## PF3D7_0212900 (Arginyl-tRNA--protein transferase) in Plasmodium falciparum [O96210]

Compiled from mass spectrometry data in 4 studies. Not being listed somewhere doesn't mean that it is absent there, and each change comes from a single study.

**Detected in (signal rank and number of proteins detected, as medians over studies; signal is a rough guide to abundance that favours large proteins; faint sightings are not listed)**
• cultured cells  no. 1200 of 3800 (2 studies, 860 to 1500)
• stage V gametocytes  no. 920 of 2300 (1 study)
• asexual blood stage (Plasmodium falciparum with Homo sapiens)  no. 1800 of 5900 (1 study)
• gametocytes  no. 2100 of 4300 (1 study)

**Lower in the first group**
• DPL deletion vs wild type, day 12 — Plasmodium falciparum IGP2 gametocytes in cultured human red blood cells — 1.5x (n=4)